# BT_4129, Outer membrane assembly protein in Bacteroides thetaiotaomicron [Q8A092]

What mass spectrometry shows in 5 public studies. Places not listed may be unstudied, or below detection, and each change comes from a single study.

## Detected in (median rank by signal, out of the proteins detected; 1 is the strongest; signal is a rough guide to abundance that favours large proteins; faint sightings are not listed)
cultured cells	rank 320 of 1900 (4 studies, 120 to 470)
cultured cells (Bacteroides thetaiotaomicron with Agathobacter rectalis)	rank 380 of 2000 (1 study)

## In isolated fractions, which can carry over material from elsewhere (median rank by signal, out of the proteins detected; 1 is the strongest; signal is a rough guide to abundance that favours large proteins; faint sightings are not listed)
cultured cells, membranes	rank 220 of 3200 (1 study)

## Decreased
BT1221 (G6PDH) deletion vs wild type, in whole cells of Bacteroides thetaiotaomicron VPI-5482: 1.7× (n=6)
rokA (glucokinase) deletion vs wild type, in whole cells of Bacteroides thetaiotaomicron VPI-5482: 1.7× (n=5)
rokA deletion in ppGpp0 background vs ppGpp0 alone, in whole cells of Bacteroides thetaiotaomicron VPI-5482: 1.7× (n=6)